## Sus scrofa UGT2B31, UDP-glucuronosyltransferase

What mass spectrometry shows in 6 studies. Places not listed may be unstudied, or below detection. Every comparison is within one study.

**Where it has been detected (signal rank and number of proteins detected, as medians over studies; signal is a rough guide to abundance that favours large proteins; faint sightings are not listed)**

* liver | #380 of 3700 (2 studies, 360 to 390)
* kidney | #760 of 3300 (1 study)
* pancreas | #1400 of 6000 (1 study)

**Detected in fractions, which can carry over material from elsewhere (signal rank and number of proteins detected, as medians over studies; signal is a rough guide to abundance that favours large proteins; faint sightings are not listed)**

* liver, microsomes | #210 of 1600 (1 study)
* liver, microsomes | #420 of 1800 (1 study)